== NDUFS8 (NADH dehydrogenase (ubiquinone) Fe-S protein 8, 23kDa (NADH-coenzyme Q reductase)), Equus caballus [A0A9L0TR49] ==

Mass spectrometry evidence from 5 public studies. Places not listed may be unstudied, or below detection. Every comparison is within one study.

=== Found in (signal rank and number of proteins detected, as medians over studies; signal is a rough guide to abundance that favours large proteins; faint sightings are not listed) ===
- right ventricle | rank 230 of 4600 (1 study)
- left ventricle | rank 450 of 3600 (2 studies, 220 to 670)
- right atrium | rank 510 of 3900 (2 studies, 270 to 760)
- left atrium | rank 700 of 3100 (3 studies, 230 to 790)
- common digital extensor tendon | rank 950 of 3800 (1 study)
- superficial digital flexor tendon | rank 1000 of 4600 (1 study)
- deep digital flexor tendon | rank 1200 of 3900 (1 study)
- myofibroblasts | rank 1600 of 3200 (1 study)